A0A131Y1X7 putative 5-phosphoribosylglycinamide formyltransferase in Ixodes ricinus

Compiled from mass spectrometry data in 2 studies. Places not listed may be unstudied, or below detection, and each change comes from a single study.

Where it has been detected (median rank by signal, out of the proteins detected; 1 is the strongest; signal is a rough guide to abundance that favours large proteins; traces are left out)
midgut; no. 150 of 930 (2 studies, 140 to 150)

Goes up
midgut of Ixodes ricinus nymphs | blood feeding vs serum feeding | 12-fold (n=3)

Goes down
midgut of adult female Ixodes ricinus ticks | 4 days after detachment vs unfed | 3.5-fold (n=3)
midgut of adult female Ixodes ricinus ticks | 6 days after detachment vs unfed | 4.6-fold (n=3)